GNAI3, Guanine nucleotide-binding protein G(i) subunit alpha-3, Homo sapiens (entries 1 to 277 of 1109)

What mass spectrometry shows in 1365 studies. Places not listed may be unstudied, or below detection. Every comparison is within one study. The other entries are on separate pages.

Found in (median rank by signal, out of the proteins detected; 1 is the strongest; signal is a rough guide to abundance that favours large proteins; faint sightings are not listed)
temporal lobe: no. 67 of 3800 (1 study)
parietal cortex: no. 110 of 3700 (1 study)
occipital cortex: no. 110 of 3800 (1 study)
placenta: no. 120 of 2500 (1 study)
iPSC-derived midbrain progenitor cells: no. 220 of 6700 (1 study)
anus: no. 170 of 2600 (1 study)
medulla oblongata: no. 220 of 2900 (1 study)
ovary: no. 260 of 3600 (2 studies, 65 to 450)
SK-MEL-2 cells: no. 350 of 6600 (1 study)
HEL cells: no. 370 of 5500 (1 study)
bile duct: no. 350 of 4600 (1 study)
appendix: no. 250 of 2000 (1 study)
KCNR cells: no. 550 of 8700 (1 study)
differentiated neurons: no. 340 of 3200 (1 study)
Mast97 cells: no. 560 of 8700 (1 study)
CD8+ CAR-T cells: no. 480 of 6400 (1 study)
H441 cells: no. 540 of 7700 (2 studies, 520 to 550)
SEM cells: no. 550 of 8100 (1 study)
SCaBER cells: no. 460 of 5400 (1 study)
pancreatic β-like cell spheroids: no. 310 of 2400 (1 study)
MAST109 cells: no. 620 of 8700 (1 study)
thoracic aorta: no. 560 of 6800 (1 study)
prostate cancer cells: no. 630 of 8400 (2 studies, 440 to 830)
EGI-1 cells: no. 530 of 5800 (1 study)
A431 cells: no. 560 of 6200 (4 studies, 330 to 2200)
BJ fibroblasts: no. 360 of 2500 (1 study)
LPS141 cells: no. 580 of 6600 (1 study)
SKOV3-IP1 cells: no. 590 of 6300 (1 study)
BE(2)-C cells: no. 550 of 5400 (2 studies, 410 to 690)
iPSC-derived dopaminergic neurons: no. 710 of 8800 (1 study)
glioma stem cells: no. 640 of 7000 (3 studies, 470 to 2100)
neuroepithelial stem cells: no. 460 of 3200 (1 study)
blood: no. 470 of 3400 (1 study)
BT40 cells: no. 560 of 4600 (1 study)
medulloblastoma tumor: no. 740 of 8300 (1 study)
colon goblet cells: no. 670 of 6800 (1 study)
colorectal adenoma: no. 590 of 5200 (2 studies, 250 to 940)
VM-Cub-1 cells: no. 400 of 2400 (1 study)
neural stem cells: no. 760 of 8400 (2 studies, 670 to 850)
patient-derived tumoroids: no. 680 of 6600 (1 study)
infected red blood cells (Plasmodium falciparum with Homo sapiens): no. 370 of 1900 (1 study)
Huh7 cells (Homo sapiens with Dengue virus): no. 370 of 1800 (1 study)
seminal plasma: no. 240 of 780 (1 study)
frontal lobe: no. 480 of 3000 (1 study)
liver metastasis: no. 730 of 7000 (1 study)
brainstem: no. 560 of 4000 (1 study)
intestinal organoid monolayers (Homo sapiens with microbial community): no. 700 of 6300 (1 study)
neuroblastoma cells: no. 550 of 3800 (1 study)
SH-SY5Y cells: no. 790 of 7300 (14 studies, middle half 520 to 1200)
SK-N-BE(2)-C cells: no. 640 of 4700 (1 study)
A549 cells (Homo sapiens with Human adenovirus C serotype 5): no. 700 of 5600 (1 study)
blood neutrophils: no. 580 of 3900 (8 studies, middle half 490 to 690)
iPSC-derived midbrain dopaminergic neurons: no. 770 of 6800 (2 studies, 680 to 860)
PEO1 cells: no. 750 of 6300 (1 study)
prostate: no. 650 of 4700 (2 studies, 380 to 910)
HFE145 cells: no. 470 of 2400 (1 study)
NT2-D1 cells: no. 660 of 4800 (1 study)
KYSE-270 cells: no. 870 of 8300 (1 study)
SCC-25 cells: no. 550 of 3300 (1 study)
decidua: no. 420 of 1900 (1 study)
VL-17A cells: no. 750 of 6100 (1 study)
epidermal keratinocytes: no. 560 of 3400 (2 studies, 360 to 760)
macrophages: no. 590 of 3600 (2 studies, 390 to 800)
BLM cells: no. 870 of 7700 (1 study)
limbal epithelial stem cells: no. 640 of 4100 (1 study)
CD4+ T cells: no. 730 of 5200 (4 studies, 490 to 1100)
U251 cells: no. 750 of 5400 (3 studies, 490 to 1400)
cerebellum: no. 620 of 3700 (5 studies, 130 to 1500)
HMC3 cells: no. 910 of 8100 (2 studies, 730 to 1100)
colon cancer cells: no. 800 of 6100 (1 study)
T-REx-293 cells: no. 860 of 7100 (2 studies, 850 to 880)
NCI-H660 cells: no. 1000 of 9500 (1 study)
1411H cells: no. 470 of 2100 (1 study)
HMy2.C1R cells: no. 910 of 7700 (1 study)
CD8+ T cell clones: no. 560 of 2800 (1 study)
CD4+ CAR-T cells: no. 750 of 5100 (1 study)
skin organoid epidermis: no. 890 of 7100 (1 study)
Ishikawa cells: no. 780 of 5400 (2 studies, 440 to 1100)
iPSC-derived endothelial cells: no. 890 of 6700 (1 study)
ERα-CALUX cells: no. 740 of 4700 (1 study)
H4 neuroglioma cells: no. 640 of 3500 (1 study)
lens: no. 320 of 880 (2 studies, 220 to 420)
SNU-387 cells: no. 870 of 6300 (2 studies, 860 to 880)
HBLAK cells: no. 540 of 2400 (1 study)
microglia: no. 940 of 7200 (1 study)
BT-20 cells: no. 860 of 6000 (2 studies, 450 to 1300)
semen: no. 470 of 1800 (1 study)
adipose tissue mast cells: no. 610 of 3000 (1 study)
sputum: no. 570 of 2600 (1 study)
cytotrophoblast progenitor cells: no. 610 of 2900 (1 study)
gingival fibroblasts (Homo sapiens with Human alphaherpesvirus 1): no. 810 of 5200 (1 study)
esophageal epithelium: no. 570 of 2500 (1 study)
143B cells: no. 770 of 4500 (1 study)
intestinal epithelial cell monolayers: no. 850 of 5500 (1 study)
skin mast cells: no. 620 of 2900 (1 study)
glioblastoma cells: no. 920 of 6400 (5 studies, 430 to 3100)
induced neurons: no. 880 of 5900 (5 studies, 510 to 1700)
tonsil: no. 690 of 3600 (2 studies)
mature monocyte-derived dendritic cells (Homo sapiens with human herpesvirus 2): no. 720 of 3800 (1 study)
trophectoderm-like cells: no. 1100 of 8600 (1 study)
SK-MEL-147 cells: no. 1100 of 8000 (1 study)
AGS cells: no. 860 of 5300 (3 studies, 790 to 1200)
OVCAR-3 cells: no. 1000 of 7300 (3 studies, 940 to 1000)
MOLM-13 cells: no. 910 of 5800 (3 studies, 740 to 2100)
iPSC-derived neurons: no. 990 of 6900 (5 studies, 540 to 1600)
OV231 cells: no. 1000 of 7200 (1 study)
endometrium: no. 760 of 4000 (1 study)
PSN1 cells: no. 1100 of 8900 (1 study)
medulloblastoma: no. 1100 of 7700 (2 studies, 710 to 1400)
iPSC-derived cortical neurons: no. 910 of 5500 (2 studies, 520 to 1300)
monocyte-derived mature dendritic cells (Homo sapiens with Human alphaherpesvirus 2): no. 760 of 3900 (1 study)
HEK293 Flp-In cells: no. 1100 of 8400 (1 study)
LS174T cells: no. 850 of 4700 (2 studies, 540 to 1200)
differentiated neural progenitor cells: no. 960 of 5900 (1 study)
exocrine pancreas: no. 950 of 5800 (2 studies, 740 to 1200)
CuFi-5 cells: no. 760 of 3700 (1 study)
Huh7 cells (Homo sapiens with Poliovirus): no. 530 of 1800 (1 study)
MDA-MB-468 cells: no. 930 of 5400 (4 studies, 680 to 1400)
iPSC-derived astrocytes: no. 1000 of 6800 (4 studies, 810 to 1500)
breast tumor: no. 840 of 4400 (6 studies, 660 to 2900)
HCT-15 cells: no. 980 of 5900 (2 studies, 720 to 1200)
H1299 cells: no. 1100 of 7300 (3 studies, 730 to 1500)
Huh7 cells (Homo sapiens with Zika virus): no. 540 of 1800 (1 study)
mature monocyte-derived dendritic cells: no. 790 of 3800 (1 study)
head and neck squamous cell carcinoma tumor: no. 1200 of 9200 (1 study)
AML blasts: no. 1000 of 5800 (2 studies, 620 to 1400)
temporal cortex: no. 920 of 4800 (2 studies, 700 to 1100)
THP-1 cells (Homo sapiens with Semliki Forest virus): no. 940 of 4900 (1 study)
mature monocyte-derived dendritic cells (Homo sapiens with human herpesvirus 1): no. 820 of 3800 (1 study)
LX-2 cells: no. 1100 of 7300 (2 studies, 820 to 1500)
bladder cancer cell lines: no. 940 of 4900 (1 study)
carotid atherosclerotic plaque: no. 900 of 4400 (1 study)
lung adenocarcinoma cells: no. 1100 of 7100 (2 studies, 1100 to 1200)
SW1710 cells: no. 680 of 2500 (1 study)
intermediate monocytes: no. 870 of 4100 (1 study)
monocyte-derived mature dendritic cells (Homo sapiens with Human alphaherpesvirus 1): no. 860 of 3900 (1 study)
olfactory mucosa: no. 800 of 3300 (1 study)
glioblastoma stem cells: no. 750 of 2900 (2 studies, 460 to 1000)
brain organoids (Homo sapiens with Oropouche virus): no. 1000 of 5200 (1 study)
teratoma: no. 820 of 3400 (1 study)
neutrophils: no. 780 of 3100 (4 studies, 570 to 1300)
C1R cells: no. 670 of 2200 (1 study)
monocyte-derived macrophages: no. 920 of 4300 (9 studies, middle half 800 to 1000)
epidermis: no. 680 of 2300 (3 studies, 230 to 700)
adrenal gland: no. 1000 of 4900 (2 studies, 410 to 1600)
circulating osteoprogenitor cells: no. 760 of 2900 (1 study)
naive B cells: no. 820 of 3300 (2 studies, 410 to 1200)
KM12 cells: no. 1100 of 5500 (2 studies, 290 to 1800)
monocyte-derived mature dendritic cells: no. 900 of 3900 (1 study)
NT2 cells: no. 1100 of 6100 (2 studies, 1100 to 1200)
HUVEC-CS cells: no. 1100 of 5900 (1 study)
substantia nigra: no. 1000 of 4800 (3 studies, 900 to 1400)
brain: no. 1000 of 4700 (5 studies, 72 to 1900)
RPTEC/TERT1 cells: no. 930 of 4000 (1 study)
choroid plexus organoids: no. 1200 of 6300 (1 study)
NBL-S cells: no. 930 of 3900 (1 study)
pelvis: no. 1100 of 5400 (1 study)
bone marrow plasma cells: no. 1100 of 5900 (1 study)
MDA-MB-415 cells: no. 950 of 4000 (1 study)
high-grade glioma: no. 880 of 3500 (2 studies, 780 to 970)
cardiac microtissue: no. 860 of 3300 (1 study)
HCC1937 cells: no. 960 of 4100 (1 study)
451Lu cells: no. 950 of 4000 (1 study)
cholangiocytes: no. 1300 of 7500 (1 study)
meninges: no. 840 of 3100 (1 study)
WM239A cells: no. 1300 of 7200 (1 study)
hepatic stellate cells: no. 1200 of 6400 (1 study)
surgical drain fluid: no. 630 of 1700 (1 study)
T cells: no. 950 of 3700 (7 studies, 470 to 1700)
LS180 cells: no. 1600 of 11000 (1 study)
cerebral organoids: no. 1200 of 5700 (8 studies, middle half 650 to 1500)
JSQ-3 cells: no. 890 of 3300 (1 study)
Huh7 cells: no. 1300 of 7000 (12 studies, middle half 860 to 1800)
red blood cells: no. 370 of 550 (1 study)
astrocytes: no. 990 of 4000 (3 studies, 710 to 1200)
N/TERT-1 keratinocytes: no. 1300 of 6900 (1 study)
SU-DIPGXIII cells: no. 810 of 2600 (1 study)
SU.86.86 cells: no. 1400 of 7900 (1 study)
NCI-H292 cells: no. 720 of 2000 (1 study)
MNT-1 cells: no. 1200 of 5800 (2 studies, 1100 to 1300)
SCC61 cells: no. 920 of 3300 (1 study)
olfactory bulb: no. 890 of 3000 (2 studies, 400 to 1400)
enteroids: no. 1300 of 6300 (1 study)
RCC4 cells: no. 1300 of 6300 (1 study)
seminal vesicle: no. 690 of 1800 (1 study)
Ewing sarcoma cells: no. 1400 of 7300 (1 study)
dermal fibroblasts: no. 1200 of 5300 (10 studies, middle half 1000 to 1500)
bile: no. 730 of 2000 (2 studies, 450 to 1000)
DKFZ-BT40 cells: no. 1200 of 5600 (1 study)
induced pluripotent stem cells: no. 1400 of 7200 (17 studies, middle half 890 to 1500)
MUTZ-3 cells: no. 1100 of 4200 (1 study)
DAOY cells: no. 1300 of 5900 (2 studies, 670 to 1900)
urothelial tumor cells: no. 1000 of 3700 (1 study)
HT-29 cells: no. 1400 of 7100 (6 studies, 810 to 3400)
chronic lymphocytic leukemia cells: no. 1000 of 3800 (3 studies, 550 to 1100)
K562 cells: no. 1300 of 6000 (22 studies, middle half 930 to 2200)
Calu-3 cells: no. 1400 of 7400 (2 studies, 1200 to 1700)
AML cells: no. 1300 of 5800 (4 studies, 790 to 2600)
gingiva: no. 630 of 1400 (1 study)
GP2d cells: no. 1300 of 6200 (1 study)
aortic valve: no. 1000 of 3800 (1 study)
bone marrow: no. 1000 of 3800 (2 studies, 980 to 1100)
HGEK-16 gingival keratinocytes (Homo sapiens with Aggregatibacter aphrophilus): no. 970 of 3300 (1 study)
A673 cells: no. 1300 of 5900 (2 studies, 1100 to 1500)
CD8+ T cells: no. 870 of 2600 (3 studies, 530 to 1200)
LUHMES cells: no. 1200 of 4700 (2 studies, 1100 to 1200)
urinary bladder: no. 1100 of 4600 (1 study)
transplanted colon organoids: no. 1200 of 4700 (1 study)
ReN-derived astrocytes: no. 820 of 2300 (1 study)
HT-1080 cells: no. 1200 of 5000 (5 studies, 910 to 1300)
SK-N-SH cells: no. 980 of 3300 (1 study)
SQ20B cells: no. 970 of 3200 (1 study)
CHLA-266 cells: no. 900 of 2700 (1 study)
pancreatic stroma: no. 770 of 2000 (1 study)
iPSC-derived macrophages: no. 1200 of 4500 (4 studies, 530 to 1700)
THP-1 cells: no. 1200 of 4400 (19 studies, middle half 780 to 1700)
brain endothelial cells: no. 1600 of 8500 (1 study)
retinal pigment epithelium: no. 1500 of 7100 (1 study)
breast: no. 1300 of 5900 (3 studies, 1000 to 2600)
HGEK-16 gingival keratinocytes (Homo sapiens with Aggregatibacter actinomycetemcomitans): no. 1000 of 3300 (1 study)
MIA PaCa-2 cells: no. 1300 of 5200 (11 studies, middle half 1100 to 1800)
THP-1 macrophages: no. 1200 of 4800 (8 studies, middle half 920 to 1600)
U-87 MG cells: no. 1300 of 5200 (4 studies, 390 to 3000)
COR-L24 cells: no. 1600 of 8500 (1 study)
SK-N-SH cells (Homo sapiens with Japanese encephalitis virus): no. 990 of 3200 (1 study)
cortical plate: no. 890 of 2600 (1 study)
vertebra: no. 1300 of 5700 (1 study)
liver endothelial cells: no. 1600 of 8400 (1 study)
Calu-3 cells (Homo sapiens with Severe acute respiratory syndrome coronavirus 2): no. 1500 of 7400 (4 studies, 1100 to 3800)
astrocytes (Homo sapiens with Human immunodeficiency virus 1 with Severe acute respiratory syndrome coronavirus 2): no. 1300 of 5600 (1 study)
sperm: no. 1100 of 4000 (7 studies, 620 to 3100)
ventricular zone: no. 900 of 2600 (1 study)
MCF-7 cells: no. 1200 of 4600 (33 studies, middle half 820 to 1800)
HEK293 cells: no. 1400 of 6000 (45 studies, middle half 980 to 2000)
EBC-1 cells: no. 1500 of 7100 (1 study)
hCMEC/D3 cells: no. 1300 of 5500 (2 studies, 1100 to 1500)
LP-1 cells: no. 1600 of 8100 (1 study)
urothelial tumoroids: no. 1100 of 3800 (1 study)
iPSC-derived skeletal muscle cells: no. 610 of 1200 (1 study)
SW1463 cells: no. 1700 of 8600 (1 study)
HPNE cells: no. 1300 of 4900 (1 study)
LGG275 astrocytoma cells: no. 1300 of 5300 (1 study)
peripheral blood leukemia cells: no. 1400 of 5600 (3 studies, 1300 to 1900)
HepG2 cells: no. 1500 of 6400 (18 studies, middle half 1100 to 2100)
cardiac endothelial cells: no. 1700 of 8400 (1 study)
lentoid bodies: no. 1700 of 8700 (1 study)
HGEK-16 gingival keratinocytes (Homo sapiens with Aggregatibacter aphrophilus with Aggregatibacter actinomycetemcomitans): no. 1100 of 3300 (1 study)
CHME3 cells: no. 1100 of 3800 (1 study)
monocytes: no. 990 of 2900 (4 studies, 500 to 1900)
saliva: no. 530 of 820 (1 study)
Huh1 cells: no. 1400 of 5900 (2 studies, 1100 to 1700)
uterine fluid: no. 900 of 2400 (1 study)
A549 cells (Homo sapiens with Influenza A virus): no. 1500 of 7100 (4 studies, 970 to 3700)
AC16 cells: no. 1500 of 6500 (2 studies, 1200 to 1800)
melanoma: no. 1600 of 7300 (3 studies, 280 to 3100)
iPSC-derived cardiomyocyte differentiation culture: no. 1200 of 4400 (1 study)
dermis: no. 930 of 2500 (2 studies, 860 to 1000)
lung microvascular endothelial cells: no. 1300 of 4600 (1 study)
HAP1 cells: no. 1600 of 7100 (11 studies, middle half 1100 to 2600)
memory T cells: no. 1400 of 5500 (1 study)
iPSC-derived podocytes: no. 1100 of 3400 (1 study)
oral squamous cell carcinoma: no. 1300 of 4600 (1 study)
astrocytes (Homo sapiens with Severe acute respiratory syndrome coronavirus 2): no. 1400 of 5600 (1 study)
SK-MEL-239 cells: no. 1300 of 4700 (1 study)
THP-1 cells (Homo sapiens with Mycobacterium marinum): no. 1000 of 3100 (1 study)
bronchoalveolar lavage fluid: no. 1300 of 4600 (1 study)
DLD-1 cells: no. 1200 of 3800 (9 studies, middle half 910 to 1300)
HD-MB03 cells: no. 1200 of 4300 (2 studies, 700 to 1800)
A431/CCKBR cells: no. 1100 of 3500 (1 study)
podocytes: no. 1000 of 2900 (1 study)
cardiac fibroblasts: no. 1100 of 3200 (2 studies, 970 to 1200)
keratinocytes: no. 1200 of 4100 (6 studies, 270 to 2000)
glomeruli: no. 1200 of 4000 (2 studies, 1100 to 1300)
A1847 cells: no. 1300 of 4400 (1 study)
monocytes (Homo sapiens with Zika virus): no. 1000 of 2800 (1 study)
MV4-11 cells: no. 1500 of 6300 (6 studies, 650 to 2800)
HUVEC: no. 1500 of 6300 (6 studies, 760 to 2500)